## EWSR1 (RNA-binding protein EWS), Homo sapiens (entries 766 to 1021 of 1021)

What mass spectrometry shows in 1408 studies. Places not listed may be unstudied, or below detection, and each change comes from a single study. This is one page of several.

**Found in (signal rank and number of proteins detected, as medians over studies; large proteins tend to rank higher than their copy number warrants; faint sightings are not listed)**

  bone marrow stromal stem cells — #2000 of 3700 (1 study)
  limbal epithelial stem cells — #2100 of 4100 (1 study)
  olfactory mucosa — #1900 of 3300 (1 study)
  soleus muscle — #2300 of 4700 (2 studies, 1300 to 3200)
  hippocampus — #2100 of 4200 (3 studies, 1300 to 3700)
  brown adipocytes — #1800 of 3100 (1 study)
  heart left ventricle — #2700 of 6800 (2 studies, 2700 to 2800)
  myocardium — #1800 of 2800 (1 study)
  perirhinal cortex — #2400 of 4900 (1 study)
  pleura — #2500 of 5500 (1 study)
  liver spheroids — #2100 of 3700 (2 studies, 930 to 3300)
  frontal cortex — #2100 of 3700 (5 studies, 850 to 2600)
  UPMD2 cells — #1900 of 3200 (1 study)
  occipital cortex — #2100 of 3800 (1 study)
  pelvis bone marrow — #2600 of 5500 (1 study)
  colon submucosa/wall — #2000 of 3000 (1 study)
  hepatic progenitor cells — #2100 of 3400 (1 study)
  sensorimotor cortex — #2100 of 3200 (1 study)
  intracellular in epithelial cells (Pseudomonas aeruginosa with Homo sapiens) — #2400 of 4200 (1 study)
  cultured breast cell line — #3100 of 6900 (1 study)
  middle temporal gyrus — #2200 of 3200 (1 study)
  nasal mucosa — #2400 of 4000 (1 study)
  PEO1 cells — #3100 of 6300 (1 study)
  right atrium — #2800 of 5200 (2 studies, 2700 to 3000)
  carotid atherosclerotic plaque — #2600 of 4400 (1 study)
  parietal cortex — #2400 of 3700 (1 study)
  intestinal epithelial cell monolayers — #2900 of 5500 (1 study)
  white matter — #3400 of 6900 (1 study)
  KM12C cells — #3400 of 6800 (1 study)
  2-cell embryo — #3300 of 6100 (1 study)
  premotor cortex — #2600 of 3700 (1 study)
  placenta barrier model — #3700 of 7000 (1 study)
  left atrium — #3300 of 5300 (1 study)
  sperm — #3700 of 6300 (2 studies, 2200 to 5200)
  HFFF-TERT fibroblasts (Homo sapiens with Human betaherpesvirus 5) — #4000 of 7000 (2 studies, 2500 to 5400)
  MDA-MB-231-LM2 cells — #3700 of 5600 (1 study)
  KM12SM cells — #4200 of 6700 (1 study)

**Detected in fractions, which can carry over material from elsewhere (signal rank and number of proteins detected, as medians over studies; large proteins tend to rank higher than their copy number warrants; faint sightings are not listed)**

  HEK293 cells, exported nanoparticle-condensate complexes — #34 of 2500 (1 study)
  HAP1 cells, nucleus — #110 of 2400 (1 study)
  SU-DHL-5 cells, chromatin — #140 of 3400 (1 study)
  HEK293F cells, sucrose cushion pellet — #130 of 2000 (1 study)
  U2OS cells, nucleus — #160 of 2300 (2 studies, 150 to 170)
  iPSC-derived cardiac fibroblast matrix, decellularized extracellular matrix — #260 of 5700 (1 study)
  HEK293F cells, nucleus — #280 of 5100 (1 study)
  MDS-L cells, nucleus — #200 of 2400 (1 study)
  foreskin fibroblasts, cytoplasm — #310 of 5900 (1 study)
  OE21 cells, culture medium — #140 of 1200 (1 study)
  HEK293T cells, FUS droplets — #200 of 2400 (1 study)
  BEAS-2B cells, nucleus — #260 of 3600 (1 study)
  MCF7 cells, extracellular vesicles — #230 of 2600 (1 study)
  podocytes, integrin adhesion complexes — #80 of 280 (1 study)
  ASC52telo cells, extracellular vesicles — #300 of 3700 (1 study)
  Jurkat cells, nucleus — #220 of 1900 (1 study)
  HEK293 cells, nucleus — #180 of 1200 (1 study)
  HD-MB03 cells, nucleus — #260 of 2200 (1 study)
  naive pluripotent stem cells, chromatin — #430 of 5600 (1 study)
  A549 cells, nucleus — #230 of 1500 (1 study)
  KBM-7 cells, chromatin — #350 of 3200 (1 study)
  rhabdomyosarcoma cells, membranes — #420 of 4500 (1 study)
  1411H cells, culture medium — #210 of 990 (1 study)
  fetal cortex cerebroids, soluble ECM fraction — #350 of 2800 (1 study)
  Kelly cells, culture medium — #170 of 690 (1 study)
  mammary epithelial cells, ribosomes — #200 of 880 (1 study)
  Huh7 cells, polysomes (Homo sapiens with Poliovirus) — #220 of 990 (1 study)
  kidney organoids, cellular fraction — #450 of 4100 (1 study)
  HCT116 cells, nucleoli — #220 of 970 (1 study)
  REH cells, nucleus — #280 of 1400 (1 study)
  BLaER1 cells, chromatin — #540 of 4800 (1 study)
  LS1034 cells, culture medium — #590 of 5700 (1 study)
  HCT116 cells, membranes — #440 of 3100 (2 studies, 360 to 530)
  OVCAR-8 cells, cell surface — #290 of 1300 (1 study)
  KG-1a cells, SMA-resistant membranes — #430 of 2700 (1 study)
  retina, lysis buffer extract — #570 of 4400 (1 study)
  Huh7 cells, polysomes — #280 of 990 (1 study)
  hippocampus, lysis buffer extract — #580 of 4300 (1 study)
  RPE1 cells, DNA-protein cross-links — #420 of 2200 (1 study)
  HCT116 cells, cytoplasm — #520 of 3200 (1 study)
  HCT116 cells, nucleus — #510 of 3100 (2 studies, 340 to 680)
  NGP cells, plasma membrane — #690 of 5500 (1 study)
  neuroblastoma tumoroids, culture medium — #330 of 1200 (1 study)
  U2OS cells, chromatin — #620 of 4400 (2 studies, 470 to 770)
  kidney organoids, extracellular matrix — #580 of 3500 (1 study)
  3D bone model, culture medium — #460 of 2300 (1 study)
  engineered vascular tissue, soluble extract — #880 of 8100 (1 study)
  HCT116 cells, culture medium — #500 of 2500 (1 study)
  liver, RIPA-insoluble fraction — #410 of 1600 (1 study)
  KU812 cells, RNA-binding proteome — #400 of 1400 (1 study)
  colorectal cancer organoids, culture medium — #650 of 3700 (1 study)
  retina, RIPA buffer extract — #720 of 4600 (1 study)
  KM12L4a cells, culture medium — #570 of 2700 (1 study)
  Huh7 cells, culture medium — #410 of 1400 (1 study)
  MDA-MB-231 cells, nucleus — #750 of 4600 (1 study)
  glioblastoma cells, mitochondria-associated membranes — #960 of 7500 (1 study)
  16HBE14o- cells, microvesicles — #700 of 3800 (1 study)
  HEK293F cells, cytosol — #620 of 2900 (1 study)
  HL-60 cells, nucleus — #510 of 1900 (1 study)
  A549 cells, early endosomes (Homo sapiens with Influenza A virus) — #1100 of 7400 (1 study)
  pancreatic cancer cell lines, culture medium — #790 of 4100 (1 study)
  HEK293F cells, microsomes — #750 of 3500 (1 study)
  fetal cortex cerebroids, cellular CHAPS-soluble fraction — #660 of 2700 (1 study)
  AC16 cells, extracellular vesicles — #570 of 2000 (1 study)
  HEK293 cells, nucleoplasm — #740 of 3400 (1 study)
  hippocampus, RIPA buffer extract — #820 of 4200 (1 study)
  MDA-MB-468 cells, culture medium — #640 of 2400 (1 study)
  cerebral cortex, microvessels — #1000 of 6100 (1 study)
  HEK293 cells, chromatin — #880 of 4500 (1 study)
  HEK293 cells, culture medium — #660 of 2500 (1 study)
  C-33 A cells, cytoplasm — #650 of 2300 (1 study)
  LoVo cells, culture medium — #630 of 2100 (1 study)
  Man-13 embryonic stem cells, culture medium — #680 of 2300 (1 study)
  glioblastoma cells, culture medium — #680 of 2400 (1 study)
  colorectal cancer cell lines, culture medium — #920 of 4100 (1 study)
  fibroblasts, nucleus (Homo sapiens with Murine respirovirus) — #1200 of 6600 (1 study)
  HCT116 cells, mitochondria — #780 of 2700 (1 study)
  pancreatic ductal adenocarcinoma cells, secretome — #840 of 3100 (1 study)
  HEK293F cells, cytoplasm — #1200 of 5700 (1 study)
  Huh7 cells, nucleus — #1000 of 4200 (1 study)
  HEK293 cells, cytosol — #940 of 3500 (1 study)
  fibroblasts, nucleus — #1300 of 6600 (1 study)
  iPSC-derived motor neurons, synaptosomes — #950 of 3300 (1 study)
  lung cancer cell lines, culture medium — #1100 of 4100 (1 study)
  RPE1 cells, chromatin — #1200 of 4600 (1 study)
  MDA-MB-231 cells, cytosol — #1200 of 4200 (1 study)
  foreskin fibroblasts, nucleus — #1200 of 4500 (1 study)
  HBEC34-KT cells, culture medium — #1300 of 5000 (1 study)
  engineered vascular tissue, ECM-enriched extract (guanidine) — #1700 of 7800 (1 study)
  16HBE14o- cells, microvesicles (Homo sapiens with Mycobacteroides abscessus) — #1300 of 4500 (1 study)
  IMR-90 cells, soluble fraction — #1700 of 7100 (1 study)
  A549 cells, late endosomes (Homo sapiens with Influenza A virus) — #1700 of 7200 (1 study)
  NB-EBC1 cells, plasma membrane — #1400 of 5000 (1 study)

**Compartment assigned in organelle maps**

  nucleus — NCI-H2009 cells, U2OS cells, HEK293 cells, SGBS preadipocytes, THP-1 cells, iNeurons

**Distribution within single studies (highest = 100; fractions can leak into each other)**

  embryoid bodies 100, induced pluripotent stem cells 79, foreskin fibroblasts 54
  Caki-2 cells 100, Caki-1 cells 54, A-498 cells 53, ECRF24 cells 52, down to ACHN cells 47
  KG-1a cells 100, OCI-AML2 cells 82, KG-1 cells 81, Kasumi-1 cells 80, down to MM6 cells 37
  RPMI-7951 cells 100, SK-MEL-1 cells 95, A375 cells 94, G-361 cells 87, down to SH-4 cells 49
  MOLT-14 cells 100, MHH-CALL-2 cells 96, HPB-ALL cells 88, DND-41 cells 86, down to REH cells 35
  SU.86.86 cells 100, KYSE-270 cells 53, COR-L24 cells 45, TT cells 29
  PNT2 cells membranes 100, SK-BR-3 cells membranes 83, Caco-2 cells membranes 27
  fractions of trophectoderm stem cells: whole 100, nanovesicles 27
  LPS141 cells 100, K562 cells 81, BLM cells 76, SK-MEL-147 cells 74, down to SK-MEL-2 cells 49
  MM.1S cells extracellular vesicles 100, H929 cells extracellular vesicles 65, U266 cells extracellular vesicles 18
  colorectal cancer cell lines culture medium 100, pancreatic cancer cell lines culture medium 99, lung cancer cell lines culture medium 69, cancer-associated fibroblasts culture medium 57
  SW1990 cells 100, PANC-1 cells 57, HPAC cells 53, MIA PaCa-2 cells 52, down to AsPC-1 cells 43
  PANC-1 cells 100, PANC-1 and stellate cell co-culture 94, pancreatic stellate cells 44
  fractions of neural stem cells: nucleus 100, whole 51, cytosol 45
  fractions of HEK293T cells: whole 100, microsomes 63, REEP5-positive ER membrane vesicles 29
  fractions of HEK293T cells: whole 100, microsomes 70, SEC61b-positive ER membrane vesicles 45
  fractions of MDA-MB-231 cells: small extracellular vesicles 100, large extracellular vesicles 53, blebbisomes 50, motile vesicles 24

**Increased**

  HIV-1 and SARS-CoV-2 co-infection vs mock, in primary human brain astrocytes cultured from healthy cortical tissue: 1.4x (n=3)
  triple-negative breast tumor vs matched adjacent non-tumor tissue, in surgically resected breast tissue from patients with triple-negative breast cancer: 1.5x (n=9)
  day 25 vs day 0 of differentiation, in human cerebral organoids derived from stem cells: 1.5x (n=4)
  day 43 vs day 0 of differentiation, in human cerebral organoids derived from stem cells: 1.5x (n=4)
  cerebral amyloid angiopathy vs non-demented controls (Braak 0-3), in frontal cortex tissue homogenates from human donors: 1.7x (n=5)
  Httex1 72Q vs Httex1 16Q, in urea-soluble insoluble fraction of human HEK293 cells transfected with huntingtin exon 1 constructs: 5.1x (n=3)
  Httex1 72Q-GFP vs GFP alone, in urea-soluble insoluble fraction of human HEK293 cells transfected with huntingtin exon 1 constructs: 2.8x (n=3)
  50 µM mitragynine (24 h) vs DMSO vehicle, in human HT-29 colorectal adenocarcinoma cells: 2x (n=5)
  FAM134C-GFP rescue vs double knockout without rescue, in human H9 embryonic stem cell-derived induced neurons at day 12 of differentiation: 1.3x (n=3)
  iPSC 201B7 vs parental dermal fibroblasts, in human induced pluripotent stem cells 201B7 vs human dermal fibroblasts HDF1388 in culture: 1.5x (n=3)
  JC polyomavirus infection (day 28) vs mock infection, in small extracellular vesicles from the supernatant of human iPSC-derived astrocytes: quantified only in JCPyV D28 (n=4)
  day 3 vs day 0 of doxycycline-induced NGN3 differentiation, in human NGN3-inducible iPSC-derived neurons (NGN3m line) differentiated in culture: 1.5x (n=3)
  hepatocellular carcinoma tumor vs adjacent non-tumor tissue, in liver tissue from patients with hepatocellular carcinoma: 1.5x (n=124)
  hepatocellular carcinoma tumor vs matched adjacent non-tumor tissue, in liver tissue of hepatocellular carcinoma patients: 1.6x (n=8)
  lymphocyte-rich hepatocellular carcinoma vs adjacent normal tissue, in formalin-fixed paraffin-embedded liver tissue from patients with hepatocellular carcinoma: 1.9x (n=13)
  squamous cell carcinoma vs adenocarcinoma, in early-stage non-small cell lung cancer tumours: 1.6x (n=32)
  large cell neuroendocrine carcinoma vs adenocarcinoma, in early-stage non-small cell lung cancer tumours: 1.8x (n=10)
  doxycycline-induced expanded PABPN1 (Ala16) vs vehicle, in soluble nuclear fraction of human MB135 myoblasts with inducible PABPN1 Ala16: 1.5x (n=3)
  interleukin-4 (M2a polarisation) vs M-CSF-only control, in surface proteins of human monocyte-derived macrophages differentiated in culture from CD14+ blood monocytes: 2x (n=2)
  pancreatoblastoma vs normal, in formalin-fixed paraffin-embedded pancreas tissue from people: 1.6x (n=9)
  synovial sarcoma vs undifferentiated pleomorphic sarcoma, in formalin-fixed paraffin-embedded soft tissue sarcoma tumours from patients: 1.6x (n=8)
  early-onset Alzheimer's disease vs age-matched cognitively unimpaired younger controls, in post-mortem middle temporal lobe grey matter from human donors: 1.6x (n=11)
  Sertoli cell only syndrome vs obstructive azoospermia with normal spermatogenesis, in formalin-fixed paraffin-embedded testis biopsies from men with azoospermia: 1.7x (n=9)
  temozolomide for 6 days vs untreated, in human U251 glioblastoma cells under continuous temozolomide treatment: 1.7x (n=5)

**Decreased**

  EBV infection (4 days) vs uninfected, in primary B cells isolated from human peripheral blood and cultured: 1.6x (n=3)
  EBV infection (7 days) vs uninfected, in primary B cells isolated from human peripheral blood and cultured: 1.5x (n=3)
  EBV infection (14 days) vs uninfected, in primary B cells isolated from human peripheral blood and cultured: 1.6x (n=3)
  EBV infection (28 days) vs uninfected, in primary B cells isolated from human peripheral blood and cultured: 1.6x (n=3)
  adipogenic differentiation (14 days) vs undifferentiated, in human bone marrow-derived mesenchymal stromal cells expanded in culture: 2.4x (n=5)
  TWS119 (7 µmol/L) vs DMSO, in chronically stimulated human primary CD8+ T cells expanded in culture: 1.6x (n=3)
  Sendai virus infection vs uninfected, in subcellular fractions of human fibroblast cells: 1.6x (n=3)
  POMGNT1 knockout vs wild type, in human HEK293T cells: 1.6x (n=5)
  MG132 vs DMSO in complete medium, in human HEK293T cells: 1.6x (n=4)
  MG132 vs DMSO in cysteine-free medium, in human HEK293T cells: 1.8x (n=4)
  day 12 of HC3X differentiation vs day 0 undifferentiated, in human induced pluripotent stem cells undergoing hepatogenic differentiation: 1.8x (n=4)
  day 20 of HC3X differentiation vs day 0 undifferentiated, in human induced pluripotent stem cells undergoing hepatogenic differentiation: 1.9x (n=4)
  simvastatin (25 µM, 48 h) vs vehicle control, in human HepG2 cells: 2x (n=3, technical repeats)
  ionizing radiation-induced senescence vs proliferating cells, in human hTERT RPE-1 retinal pigment epithelial cells: 1.6x (n=4)
  Inflachromene (5 days) vs untreated, in proliferative early-passage human IMR90 lung fibroblasts: 1.6x (n=3)
  day 40 neurons vs undifferentiated iPSCs, in human iPSC-derived NGN2-induced glial-free excitatory neurons (igNeurons) differentiated from iPSCs: 2.7x (n=3)
  day 14 of neuronal induction vs undifferentiated iPSCs, in human iPSC-derived cells carrying doxycycline-inducible NGN2, cultured feeder-free: 1.6x (n=3)
  day 60 vs day 5 of maturation, cTnC D65A mutant, in human iPSC-derived cardiomyocytes: 1.7x (n=3)
  day 5 vs day 3 of doxycycline-induced NGN3 differentiation, in human NGN3-inducible iPSC-derived neurons (NGN3m line) differentiated in culture: 2.1x (n=3)
  day 17 of differentiation vs day 0 iPSCs, in human Ff-I01 iPSCs differentiated into hepatocyte-like cells in 2D culture: 1.9x (n=2)
  day 21 of differentiation vs day 0 iPSCs, in human Ff-I01 iPSCs differentiated into hepatocyte-like cells in 2D culture: 2.8x (n=3)
  chronic BRAF-inhibitor resistant vs parental, both DMSO-treated, in human K029A melanoma cells: 1.4x (n=3)
  ATP6V1E1 knockdown vs non-targeting control, in lysosomes isolated by Lyso-IP from human K562 CRISPRi cells (total lysosomal extract): 2.5x (n=3)
  differentiation day 3 (72 h) vs proliferating myoblasts (day -1), in immortalized human KM155C25 skeletal muscle satellite cells: 1.6x (n=3)
  differentiation day 4 (96 h) vs proliferating myoblasts (day -1), in immortalized human KM155C25 skeletal muscle satellite cells: 2.1x (n=3)
  RUNX1 depletion vs control, in RNA-crosslinked protein interphase (OOPS) from human KU812 cells: 1.8x (n=3)
  severe alcohol-related hepatitis vs healthy liver, in RIPA-insoluble protein fraction of human liver tissue: 2.7x (n=11)
  severe alcohol-related hepatitis vs alcohol-related cirrhosis, in RIPA-insoluble protein fraction of human liver tissue: 1.8x (n=11)
  STARD7 shRNA knockdown vs control shRNA, in human MCF7 breast cancer cells: 1.5x (n=3)
  palbociclib (7 days) vs DMSO, in serum-containing medium, in human MDA-MB-231 breast cancer cells: 1.8x (n=2)
  palbociclib (7 days) vs DMSO, serum-free medium for the last 24 h, in human MDA-MB-231 breast cancer cells: 1.4x (n=3)
  palbociclib (7 days) vs DMSO, in serum-free culture medium of human MDA-MB-231 breast cancer cells: 1.4x (n=3)
  radioresistant vs parental (radiosensitive), in human MDA-MB-231 triple-negative breast cancer cells: 1.6x (n=3)
  CPYPP (10 µM, 24 h) vs untreated, in human MDA-MB-435 cells: 3.1x (n=2)
  vvDD-IL2 vaccinia virus infection vs mock, in human PANC-1 pancreatic carcinoma cells: 2.5x (n=4)
  day 18 vs day 0 of neuronal induction, 2D culture, in human ReNcell neural stem cells differentiated into neurons: 1.5x (n=2)
  day 18 vs day 0 of neuronal induction, 3D culture, in human ReNcell neural stem cells differentiated into neurons: 1.9x (n=2)
  ST8Sia2 siRNA silencing vs transfection reagent alone, both infected with T. cruzi, in human SH-SY5Y neuroblastoma cells infected with Trypanosoma cruzi: 2.5x (n=3)
  FB23-2 (8 µM, 24 h) vs DMSO, in patient-derived SU-DIPGXIII diffuse midline glioma cells: 1.6x (n=3)
  Semliki Forest virus infection vs mock, in human THP-1 cells: 2.1x (n=4)
  TNF plus cycloheximide (4 h) vs before treatment, in culture supernatant of human THP-1 cells: 2.2x (n=4)
  U266 EVs vs MM.1s EVs, in extracellular vesicles from human U266 multiple myeloma cells vs extracellular vesicles from human MM.1s multiple myeloma cells: 5.7x (n=3)
  aging vs control, in human WI-38 fibroblast cells: 1.4x

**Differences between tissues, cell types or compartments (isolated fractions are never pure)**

  late vs early endosomes, infected without amphotericin B, in Homo sapiens A549 cells: 1.7x lower (n=3)
  anion exchange late peak vs protein extract, in guanidine-HCl extracts of thoracic aortic aneurysm tissue from patients: quantified only in Protein extract (n=4)
  density fraction 4 (endo-lysosomal-enriched EVs) vs fraction 1 (plasma membrane-enriched EVs), in extracellular vesicles isolated by density gradient from postmortem brain tissue of individuals with Alzheimer's disease: 2.3x lower (n=8)
  density fraction 7 (mitochondria-enriched EVs) vs fraction 4 (endo-lysosomal-enriched EVs), in extracellular vesicles isolated by density gradient from postmortem brain tissue of individuals with Alzheimer's disease: 1.9x lower (n=8)
  density fraction 8 vs fraction 1, in extracellular vesicles isolated by density gradient from postmortem brain tissue of individuals with Alzheimer's disease: 13x lower (n=5)
  immune-enriched vs tumor-enriched cellular neighborhood, in archival FFPE triple-negative breast cancer tissue, laser-microdissected cellular neighborhoods: 1.6x lower (n=4)
  CAF secretome vs colorectal cancer cell secretome, in Homo sapiens culture medium: 1.5x lower (n=9)
  isolated cerebral vessels vs bulk cortical tissue, in cortical brain tissue of healthy adult humans: 2.2x lower (n=4)
  nucleus vs cytoplasm in mock-infected cells, in Homo sapiens cultured cells: 4x higher (n=4)
  cultured fibroblasts vs cultured keratinocytes, in Homo sapiens: 3.4x lower (n=5)
  epithelium overlying fibroblastic foci vs IPF alveoli, in laser-capture microdissected formalin-fixed lung tissue from humans: 1.8x higher (n=11)
  fibroblastic foci vs IPF alveoli, in laser-capture microdissected formalin-fixed lung tissue from humans: 1.7x higher (n=12)
  fibroblasts vs iPSCs, in Homo sapiens: 1.5x lower (n=3)
  foreskin fibroblasts vs H9 embryonic stem cells, in Homo sapiens: 1.3x lower (n=3)
  nuclear vs cytoplasmic fraction, mock-infected, in Homo sapiens foreskin fibroblasts: 4x lower (n=3)
  nuclear fraction vs cytoplasmic fraction, in Homo sapiens HEK293F cells: 6.2x higher (n=4)
  microsomes vs cell lysate, in human HEK293T cells expressing cleavable epitope-tagged REEP5: 1.6x lower (n=3)
  HUVECs vs iPSCs, in Homo sapiens: 1.7x lower (n=3)
  neurites vs somata, wild-type ZNF804A, in Homo sapiens iPSC-derived cortical neurons: 2.3x lower (n=5)
  CD44-negative GLAST-negative oligodendrocyte-like cells vs CD44-positive GLAST-positive astrocyte-like cells, in sorted cells of the IDH1-mutant astrocytoma-derived line LGG275 after growth factor withdrawal: 1.6x higher (n=3)
  MoVes vs small EVs, in extracellular vesicles from human MDA-MB-231 breast cancer cells: 4x lower (n=3)
  monocytes vs CD8+ T cells, in Homo sapiens: 1.5x lower (n=4)
  nucleus vs whole cell input, in human neural stem cells: 1.8x higher (n=4)
  nucleus vs cytosol, in human neural stem cells: 2x higher (n=4)
  stroma vs tumor epithelium, in Homo sapiens: 1.9x lower (n=15)
  PC3 vs 22RV1 cells, both vehicle controls in full medium, in Homo sapiens: 4.6x lower (n=2)
  RKO cells vs iPSCs, in Homo sapiens: 1.4x lower (n=3)
  skull vs vertebra, in Homo sapiens: 1.6x lower (n=15)
  subacromial bursa vs supraspinatus tendon, in Homo sapiens: 1.4x lower (n=7)
  small extracellular vesicles vs cell lysate, in human SW480 colorectal cancer cells: quantified only in SW480 lysate (n=3)
  small membrane-bound remnants vs cell lysate, in human SW480 colorectal cancer cells: 4.8x lower (n=3)
  small membrane-bound remnants vs cell lysate, in human SW620 colorectal cancer cells: 4.9x lower (n=3)
  extruded nanovesicles vs whole cell lysate, in Homo sapiens trophectoderm stem cells: 4.4x lower (n=5)

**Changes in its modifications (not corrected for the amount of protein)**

  K641 acetylation (Q01844): MS-275 (3 µM, 6 h) vs untreated, in human HAP1 cells: 1.4x higher (n=3)
  K641 acetylation (Q01844): KANSL2 knockout vs wild type, in human JJN3 multiple myeloma cells: 1.9x higher (n=4)
  K644 acetylation (Q01844): MS-275 (3 µM, 24 h) vs untreated, in human HAP1 cells: 1.3x lower (n=3)
  K644 acetylation (Q01844): KANSL2 knockout vs wild type, in human JJN3 multiple myeloma cells: 1.8x higher (n=4)
  S286 phosphorylation (Q01844): additional 10% serum (10 min) vs untreated, in human SU-DHL-4 cells: 2.5x higher (n=4)
  S443 phosphorylation (Q01844): 30 min anti-IgM stimulation vs unstimulated, both with DMSO solvent, in human BL-2 Burkitt lymphoma cells: 2.1x higher (n=2)
  Y278 tyrosine phosphorylation (Q01844): CSK inhibitor (120 min) vs DMSO, in human DOHH2 B-cell lymphoma cells: 1.8x higher (n=3)
  Y278 phosphorylation (Q01844): regorafenib, selumetinib, vemurafenib and GDC-0994 combination vs vehicle, in human SW620 colorectal carcinoma cells: 3.4x lower (n=2)